Title: Negative-mode metabolite profile of GFP-transduced human fibroblast-derived induced neurons from non-demented donors

Skin fibroblasts from older adults without dementia were converted directly into neurons by forced expression of the transcription factors Ascl1 and Ngn2. After three weeks the neurons were purified by sorting for the surface marker PSA-NCAM and transduced with an empty GFP lentivirus, the control for overexpressing the glycolytic enzyme PKM2. Before harvest the cells were fed 13C-labelled glucose for six hours, and cell extracts were analysed by reversed-phase LC-MS in negative ion mode, which mainly detects acidic metabolites.

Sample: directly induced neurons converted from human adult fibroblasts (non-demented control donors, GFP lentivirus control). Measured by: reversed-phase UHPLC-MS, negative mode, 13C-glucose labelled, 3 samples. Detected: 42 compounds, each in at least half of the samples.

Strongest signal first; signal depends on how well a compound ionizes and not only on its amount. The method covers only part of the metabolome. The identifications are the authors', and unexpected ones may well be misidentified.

* Pyrophosphate
* Palmitic acid
* Lactic acid
* Stearic acid
* Citric acid
* Pelargonic acid
* Ribose 1-phosphate
* Myristic acid
* Malic acid
* Capric acid
* Lauric acid
* Glucose
* Succinic acid
* FA 18:1
* 2-Phosphoglyceric acid or 3-Phosphoglyceric acid
* Glyceraldehyde 3-phosphate or Dihydroxyacetone phosphate
* Sedoheptulose 1-phosphate
* Linoleic acid
* N-Acetylornithine
* Selenomethionine
* Oxaloacetic acid
* UDP-N-acetylglucosamine
* N-Acetylcitrulline
* Ascorbic acid
* N-Acetylneuraminic acid
* Fumaric acid
* FA 14:1
* dCMP
* 2',3'-Cyclic CMP
* Pantetheine
* Dimethylglycine
* 2-Oxoglutaramic acid
* Phosphoenolpyruvic acid
* FA 18:3
* dAMP
* UDP-glucose
* Dihomo-gamma-linolenic acid
* FA 20:4
* 3-Phosphonooxypyruvic acid
* Docosapentaenoic acid
* EPA
* Docosahexaenoic acid

Inorganic phosphate and pyrophosphate lead the list, followed by long-chain saturated fatty acids, lactate and citrate. Glycolytic intermediates (phosphoglycerate, triose phosphates, phosphoenolpyruvate) and TCA-cycle acids (malate, succinate, fumarate, oxaloacetate) are detected at lower levels. Free palmitic and stearic acid are common extraction background, so their high rank may not reflect cellular content alone.